## Homo sapiens CBY2, Protein chibby homolog 2

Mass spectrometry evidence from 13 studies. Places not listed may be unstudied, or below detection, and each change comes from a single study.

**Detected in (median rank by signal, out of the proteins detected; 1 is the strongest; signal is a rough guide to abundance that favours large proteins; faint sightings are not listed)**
- testis	no. 1100 of 5700 (1 study)
- sperm	no. 870 of 3300 (8 studies, middle half 750 to 1200)
- iPSC-derived macrophages	no. 4300 of 9100 (1 study)

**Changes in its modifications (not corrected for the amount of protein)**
- S216 phosphorylation (Q8NA61): MRTX1257 (24 h) vs DMSO — human MIA PaCa-2 pancreatic cancer cells — 1.9-fold higher (n=4)
- S216 phosphorylation (Q8NA61): copanlisib plus subasumstat (24 h) vs vehicle control (24 h) — human pancreatic ductal adenocarcinoma cells — 3.5-fold higher (n=3)
- S293 phosphorylation (Q8NA61): 10% serum (10 min) vs untreated — human MIA PaCa-2 cells — 3.2-fold higher (n=4)